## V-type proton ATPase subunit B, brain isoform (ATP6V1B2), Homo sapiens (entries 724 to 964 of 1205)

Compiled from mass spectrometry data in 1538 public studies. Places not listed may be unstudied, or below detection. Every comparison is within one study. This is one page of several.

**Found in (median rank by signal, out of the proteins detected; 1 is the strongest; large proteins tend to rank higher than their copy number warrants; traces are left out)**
Panc 10.05 cells — no. 1500 of 5500 (1 study)
AsPC-1 cells — no. 1300 of 4000 (3 studies, 1100 to 2000)
imBMEP-A cells — no. 1200 of 3500 (1 study)
induced regulatory T cells — no. 1200 of 3500 (1 study)
iPSC-derived cardiomyocyte differentiation culture — no. 1300 of 4400 (1 study)
cardiac organoids — no. 1500 of 5200 (2 studies, 1400 to 1600)
OVCAR-8 cells — no. 1600 of 6000 (1 study)
SK-OV-3 cells — no. 1400 of 4400 (4 studies, 1000 to 1600)
Panc-1 cells — no. 1700 of 6600 (5 studies, 1400 to 2300)
rectal cancer — no. 1300 of 4000 (1 study)
SNU-423 cells — no. 1700 of 6600 (1 study)
LGG275 astrocytoma cells — no. 1500 of 5300 (1 study)
lymph node — no. 930 of 2000 (1 study)
SNU-C5 cells — no. 1800 of 8000 (1 study)
aortic valve — no. 1300 of 3800 (1 study)
lung airway cells — no. 800 of 1500 (1 study)
ascending colon — no. 980 of 2300 (1 study)
MKN cells — no. 980 of 2200 (1 study)
WPMY-1 cells — no. 1200 of 3100 (1 study)
infrarenal aorta — no. 1000 of 2300 (1 study)
H1975 cells — no. 1100 of 3000 (1 study)
Calu-3 cells — no. 1800 of 7400 (2 studies, 1600 to 2000)
1321N1 cells — no. 2200 of 11000 (1 study)
lymph node perfusate — no. 810 of 1500 (1 study)
gastric tumor stroma — no. 830 of 1500 (1 study)
MCF-7 cells — no. 1400 of 4600 (31 studies, middle half 1300 to 1900)
SK-BR-3 cells — no. 1600 of 5600 (3 studies, 570 to 3700)
SGBS preadipocytes — no. 1100 of 2600 (1 study)
OE19 cells — no. 1200 of 3200 (1 study)
saliva (microbial community with Homo sapiens) — no. 710 of 1100 (1 study)
stem cell-derived cardiomyocyte aggregates — no. 1300 of 4000 (1 study)
gastric tumor tissue immune cells — no. 870 of 1600 (1 study)
NCI-H1568 cells — no. 1800 of 7200 (1 study)
HLE-B3 cells — no. 1500 of 4600 (1 study)
bone marrow plasma cells — no. 1400 of 3900 (1 study)
143B cells — no. 1500 of 4500 (1 study)
diffuse intrinsic pontine glioma cells — no. 1100 of 2600 (1 study)
LM2 cells — no. 1900 of 7400 (1 study)
SupT1 cells — no. 1100 of 2300 (1 study)
HCC1937 cells — no. 1400 of 4100 (1 study)
right atrial appendage — no. 1400 of 3900 (1 study)
JSQ-3 cells — no. 1300 of 3300 (1 study)
OCI-Ly1 cells — no. 2000 of 7900 (1 study)
esophageal epithelium — no. 1100 of 2500 (1 study)
left ventricle — no. 1600 of 5000 (5 studies, 1100 to 1900)
MDA-MB-415 cells — no. 1400 of 4000 (1 study)
H1688 cells — no. 1000 of 2200 (1 study)
MCF7 and T47D cells — no. 2000 of 7400 (1 study)
H4 neuroglioma cells — no. 1300 of 3500 (1 study)
HEK293T cells (Homo sapiens with Severe acute respiratory syndrome coronavirus 2) — no. 1600 of 5200 (1 study)
skeletal muscle fibers — no. 1100 of 2300 (2 studies)
Hs 766T cells — no. 1200 of 2700 (1 study)
CD8+ T cells — no. 1200 of 2600 (3 studies, 970 to 1400)
cultured breast cell line — no. 1900 of 6900 (1 study)
skeletal muscle — no. 1200 of 2700 (11 studies, middle half 700 to 1300)
pelvis bone marrow — no. 1700 of 5500 (1 study)
H292 cells — no. 950 of 1700 (1 study)
femoral artery — no. 1400 of 3600 (1 study)
HepaRG cells — no. 1100 of 2200 (3 studies, 690 to 1300)
thyroid — no. 1000 of 1900 (3 studies, 1000 to 1100)
colorectal cancer organoids — no. 1600 of 4600 (4 studies, 700 to 1800)
surgical drain fluid — no. 980 of 1700 (1 study)
OE33 cells — no. 1800 of 5500 (1 study)
prostate tumor orthograft (Homo sapiens with Mus musculus) — no. 1300 of 3000 (1 study)
HFF cells infected with parasites (Toxoplasma gondii with Homo sapiens) — no. 1500 of 4000 (1 study)
EGI-1 cells — no. 1800 of 5800 (1 study)
SCC-25 cells — no. 1400 of 3300 (1 study)
myocardium — no. 1300 of 2800 (1 study)
A549 cells (Homo sapiens with Simian adenovirus Y25 with Severe acute respiratory syndrome coronavirus 2) — no. 1900 of 6400 (1 study)
endometrial stromal cells — no. 870 of 1300 (1 study)
right ventricle myocardium — no. 1300 of 2600 (1 study)
HPAC cells — no. 1600 of 4300 (2 studies, 1300 to 2000)
PL45 cells — no. 1300 of 2500 (1 study)
MKN45 cells — no. 1200 of 2400 (1 study)
NCI-H292 cells — no. 1100 of 2000 (1 study)
left ventricle myocardium — no. 1300 of 2700 (2 studies, 1200 to 1400)
SNU-387 cells — no. 2000 of 6300 (2 studies, 1700 to 2300)
PANC-1 and stellate cell co-culture — no. 1200 of 2200 (1 study)
OVSAHO cells — no. 1800 of 5000 (1 study)
RT-112 cells — no. 1300 of 2600 (1 study)
amniotic fluid cells — no. 1200 of 2200 (2 studies)
triple-negative breast cancer cells — no. 1200 of 2300 (1 study)
soleus muscle — no. 1800 of 4700 (2 studies, 1500 to 2000)
hepatocytes — no. 1500 of 3500 (7 studies, 810 to 2400)
type 2 skeletal muscle fibers — no. 1100 of 1900 (1 study)
Capan-2 cells — no. 1600 of 3700 (2 studies)
T24 cells — no. 1400 of 3000 (3 studies, 1400 to 1500)
BeWo b30 cells — no. 1700 of 4000 (1 study)
SQ20B cells — no. 1500 of 3200 (1 study)
skull bone marrow — no. 1800 of 4300 (1 study)
H1944 cells — no. 1400 of 2700 (1 study)
prostate cancer organoids — no. 2300 of 7100 (1 study)
SF188 cells — no. 1400 of 2800 (1 study)
AMO-1 cells — no. 1700 of 3900 (2 studies)
Huh-7 Lunet cells — no. 1400 of 2700 (1 study)
LN-18 cells — no. 1300 of 2300 (1 study)
Expi293F cells — no. 1600 of 3400 (1 study)
NBL-S cells — no. 1700 of 3900 (1 study)
BT-20 cells — no. 2200 of 6000 (2 studies, 2100 to 2300)
HPAF-II cells — no. 1800 of 3800 (2 studies, 1700 to 1900)
type 1 skeletal muscle fibers — no. 1200 of 1900 (1 study)
A1847 cells — no. 1900 of 4400 (1 study)
T2 cells — no. 2000 of 4700 (1 study)
KURAMOCHI cells — no. 2100 of 5100 (1 study)
olfactory mucosa — no. 1700 of 3300 (1 study)
ventricular zone — no. 1500 of 2600 (1 study)
K029A cells — no. 2400 of 6600 (1 study)
B-ALL cells — no. 1300 of 1800 (1 study)
heart — no. 1800 of 3500 (4 studies, 1200 to 1900)
Huh1 cells — no. 2300 of 5900 (2 studies, 1800 to 2800)
vertebra bone marrow — no. 2200 of 5400 (1 study)
epithelial cells — no. 1600 of 2900 (1 study)
HD-MB03 cells — no. 2000 of 4300 (2 studies, 1700 to 2300)
interventricular septum — no. 2300 of 5400 (1 study)
temporal artery — no. 2000 of 4200 (1 study)
meningioma — no. 1500 of 2100 (1 study)
ABC-1 cells — no. 1900 of 3300 (1 study)
muscle-tendon tissue — no. 1800 of 3000 (1 study)
RD cells (Homo sapiens with Enterovirus A71) — no. 1700 of 2600 (1 study)
SUIT-2 cells — no. 1700 of 2500 (1 study)
pancreatic cancer cell lines — no. 2000 of 3500 (1 study)
occipital artery — no. 2200 of 4200 (1 study)
HCT-15 cells — no. 2600 of 5900 (2 studies, 1700 to 3600)
HaCaT cells (Homo sapiens with Human alphaherpesvirus 1) — no. 2800 of 5800 (1 study)
NLF cells — no. 2200 of 3600 (1 study)
mammary xenograft tumor (Homo sapiens with Mus musculus) — no. 3500 of 8100 (1 study)
MDA-MB-231-LM2 cells — no. 3700 of 5600 (1 study)

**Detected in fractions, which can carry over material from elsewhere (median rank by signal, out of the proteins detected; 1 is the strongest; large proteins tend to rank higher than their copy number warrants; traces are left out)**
HEK293T cells, lysosomes — no. 9 of 2700 (1 study)
A549 cells, late endosomes (Homo sapiens with Influenza A virus) — no. 51 of 7200 (1 study)
NGP cells, plasma membrane — no. 50 of 5500 (1 study)
prefrontal cortex, small extracellular vesicles — no. 18 of 510 (1 study)
white matter, extracellular vesicles — no. 65 of 3500 (1 study)
angular gyrus, Sarkosyl-soluble fraction — no. 83 of 4000 (1 study)
NB-EBC1 cells, plasma membrane — no. 100 of 5000 (1 study)
prefrontal cortex, large extracellular vesicles — no. 51 of 1100 (1 study)
cerebral cortex, synaptoneurosomes — no. 120 of 5400 (1 study)
Kelly cells, plasma membrane — no. 100 of 3400 (1 study)
IMR-90 cells, lysosomes — no. 69 of 1300 (1 study)
ARPE-19 cells, late endosomes — no. 99 of 2400 (1 study)
IMR-5 cells, plasma membrane — no. 150 of 4500 (1 study)
brain, total lysate — no. 73 of 1100 (1 study)
NBL-S cells, plasma membrane — no. 170 of 4800 (1 study)
frontal cortex, high-speed pellet — no. 81 of 1100 (1 study)
retina, RIPA buffer extract — no. 170 of 4600 (1 study)
SK-N-BE(2)-C cells, plasma membrane — no. 180 of 4900 (1 study)
retina, lysis buffer extract — no. 170 of 4400 (1 study)
A549 cells, early endosomes (Homo sapiens with Influenza A virus) — no. 220 of 7400 (1 study)
SH-SY5Y cells, plasma membrane — no. 170 of 4600 (1 study)
cerebral cortex, synaptosomes — no. 75 of 840 (1 study)
retinal pigment epithelium, mitochondria-enriched fraction — no. 180 of 4100 (1 study)
substantia nigra pars compacta, neuromelanin granules — no. 110 of 1200 (1 study)
spinal cord, synaptoneurosomes — no. 250 of 5500 (1 study)
K562 cells, mitochondria insoluble fraction — no. 170 of 2700 (1 study)
seminal plasma, extracellular vesicles — no. 160 of 2200 (1 study)
foreskin fibroblasts, nucleus — no. 230 of 4500 (1 study)
brain, extracellular vesicles — no. 170 of 2400 (2 studies, 160 to 180)
iPSC-derived motor neurons, synaptosomes — no. 200 of 3300 (1 study)
hippocampus, lysis buffer extract — no. 240 of 4300 (1 study)
angular gyrus, sarkosyl-insoluble fraction — no. 310 of 7500 (1 study)
brain white matter, myelin — no. 260 of 4600 (1 study)
frontal cortex, extracellular matrix — no. 120 of 900 (1 study)
HEK293 cells, polysome fractions 11-20 — no. 180 of 2300 (1 study)
caudate nucleus, extracellular vesicles — no. 110 of 840 (1 study)
salivary pellicle, 3-min pellicle — no. 83 of 440 (1 study)
NLF cells, plasma membrane — no. 260 of 4300 (1 study)
HCT116 cells, membranes — no. 250 of 3800 (1 study)
engineered vascular tissue, ECM-enriched extract (guanidine) — no. 360 of 7800 (1 study)
prefrontal cortex, extracellular vesicles — no. 120 of 820 (1 study)
engineered vascular tissue, soluble extract — no. 390 of 8100 (1 study)
iPSC-derived astrocytes, extracellular vesicles (Homo sapiens with JC polyomavirus) — no. 270 of 3600 (1 study)
frontal cortex, aggregate-depleted supernatant — no. 180 of 1500 (1 study)
substantia nigra, synaptosomes — no. 150 of 1100 (1 study)
virions (Human betaherpesvirus 5 with Homo sapiens) — no. 250 of 2800 (1 study)
neutrophils, cytosol — no. 190 of 1500 (1 study)
neuroblastoma xenograft, plasma membrane — no. 320 of 4300 (1 study)
ARPE-19 cells, early endosomes — no. 260 of 2600 (1 study)
hippocampus, extracellular vesicles — no. 160 of 870 (1 study)
IMR-90 cells, soluble fraction — no. 450 of 7100 (1 study)
cerebral cortex, insoluble fraction — no. 190 of 1200 (1 study)
middle frontal gyrus, membranes — no. 220 of 1700 (1 study)
iPSC-derived cortical neurons, insoluble fraction — no. 310 of 3200 (1 study)
K562 cells, lysosomes — no. 330 of 3700 (1 study)
SH-SY5Y cells, extracellular neuromelanin-like granules — no. 240 of 1900 (1 study)
retina, extracellular vesicles — no. 200 of 1300 (1 study)
hippocampus, RIPA buffer extract — no. 370 of 4200 (1 study)
Brodmann area 39 cortex, sarkosyl-insoluble fraction — no. 200 of 1200 (1 study)
myoblasts, membranes — no. 320 of 3000 (1 study)
vascular smooth muscle cells, extracellular matrix — no. 130 of 480 (1 study)
iPSC-derived astrocytes, extracellular vesicles — no. 360 of 3600 (1 study)
K562 cells, mitochondria — no. 340 of 3100 (1 study)
substantia nigra, neuromelanin granules — no. 270 of 1800 (1 study)
SK-N-AS cells, plasma membrane — no. 420 of 4400 (1 study)
fibroblasts, cytosol — no. 500 of 6100 (1 study)
NCI-H2081 cells, culture medium — no. 250 of 1400 (1 study)
fibroblasts, cytosol (Homo sapiens with Murine respirovirus) — no. 520 of 5900 (1 study)
fetal cortex cerebroids, cellular CHAPS-soluble fraction — no. 350 of 2700 (1 study)
K562 cells, NP-40-soluble fraction — no. 510 of 5400 (1 study)
kidney tubulointerstitium, extracellular matrix-enriched fraction — no. 280 of 1500 (1 study)
Man-13 embryonic stem cells, culture medium — no. 360 of 2300 (1 study)
urine, extracellular vesicles — no. 310 of 1700 (4 studies, 100 to 490)
circulating angiogenic cells, culture medium — no. 250 of 1100 (1 study)
amniotic epithelial cells, culture medium — no. 230 of 890 (1 study)
brain, extracellular matrix — no. 270 of 1200 (1 study)
monocyte-derived macrophages, culture medium — no. 240 of 930 (1 study)
cerebral cortex, microvessels — no. 610 of 6100 (1 study)
kidney tubulointerstitium, cellular fraction — no. 350 of 2000 (1 study)
LN-308 cells, culture medium — no. 260 of 1100 (1 study)
vascular smooth muscle cells, extracellular vesicles — no. 510 of 3900 (1 study)
SH-SY5Y cells, mitochondria — no. 450 of 3000 (1 study)
cancer-associated myofibroblasts, culture medium — no. 270 of 1000 (1 study)
PLB-985 cells, extracellular vesicles (Homo sapiens with Aspergillus fumigatus) — no. 330 of 1500 (1 study)
PLB-985 cells, extracellular vesicles — no. 330 of 1500 (1 study)
Huh7 cells, cytoplasm — no. 650 of 5700 (1 study)
cerebral cortex, sarkosyl-insoluble fraction — no. 380 of 1800 (1 study)
carotid atherosclerotic plaque, extracellular vesicles — no. 260 of 900 (1 study)
rhabdomyosarcoma cells, membranes — no. 600 of 4500 (1 study)
K562 cells, extracellular vesicles — no. 380 of 1700 (2 studies, 280 to 480)
iPSC-derived astrocytes, culture medium — no. 520 of 3100 (1 study)
glomerulus, cellular fraction — no. 440 of 2300 (1 study)
brain, sarkosyl-insoluble fraction — no. 460 of 2500 (1 study)
Caco-2 cells, extracellular vesicles — no. 380 of 1700 (1 study)
HCC4018 cells, culture medium — no. 380 of 1500 (1 study)
HBEC34-KT cells, culture medium — no. 710 of 5000 (1 study)
HEK293T cells, gel filtration complex fractions — no. 390 of 1500 (1 study)
IMR-90 cells, insoluble fraction — no. 860 of 7300 (1 study)
HEK293 cells, polysome fractions 9-10 — no. 560 of 2900 (1 study)
dermal fibroblasts, extracellular matrix — no. 400 of 1400 (1 study)
MRC-5 cells, membranes — no. 560 of 2800 (1 study)
pancreatic cancer stem cells, culture medium — no. 400 of 1400 (1 study)
HEK293 cells, cytosol — no. 640 of 3500 (1 study)
LS1034 cells, culture medium — no. 820 of 5700 (1 study)
HUVEC, culture medium — no. 610 of 3100 (1 study)
foreskin fibroblasts, cytoplasm — no. 840 of 5900 (1 study)
bronchoalveolar lavage fluid, depleted of abundant proteins — no. 450 of 1700 (1 study)
BxPC-3 cells, culture medium — no. 560 of 2600 (1 study)
K562 cells, lysosomal insoluble fraction — no. 660 of 3600 (1 study)
MDA-MB-231 cells, membranes — no. 750 of 4300 (1 study)
Ewing sarcoma xenograft tumors, plasma membrane (Homo sapiens with Mus musculus) — no. 500 of 1800 (1 study)
metastatic melanoma tissue, extracellular vesicles — no. 920 of 6000 (1 study)
3D bone model, culture medium — no. 560 of 2300 (1 study)
BEAS-2B cells, cytoplasm — no. 740 of 3800 (1 study)